**Mycolicibacterium smegmatis dapD (2,3,4,5-tetrahydropyridine-2,6-dicarboxylate N-succinyltransferase)**

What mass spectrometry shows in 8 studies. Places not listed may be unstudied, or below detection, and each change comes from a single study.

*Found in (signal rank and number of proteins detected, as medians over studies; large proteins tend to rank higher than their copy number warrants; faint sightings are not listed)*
• cultured cells: rank 260 of 2800 (7 studies, 45 to 410)

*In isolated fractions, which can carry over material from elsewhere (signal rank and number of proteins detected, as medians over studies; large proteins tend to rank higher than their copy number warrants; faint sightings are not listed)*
• cultured cells, soluble fraction: rank 89 of 1600 (1 study)
• cultured cells, ribosomes: rank 780 of 3100 (1 study)